RNA splicing factor (Pad-1)-like protein (CTHT_0006960), Chaetomium thermophilum

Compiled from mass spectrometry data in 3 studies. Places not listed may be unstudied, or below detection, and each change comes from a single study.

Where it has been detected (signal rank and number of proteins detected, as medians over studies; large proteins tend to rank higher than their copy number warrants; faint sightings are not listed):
  mycelium — #1800 of 3700 (1 study)
  cultured cells — #2100 of 5000 (1 study)

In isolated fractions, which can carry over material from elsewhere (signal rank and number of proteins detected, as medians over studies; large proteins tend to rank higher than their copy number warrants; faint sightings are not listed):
  cultured cells, high-molecular-weight SEC fractions — #590 of 3000 (1 study)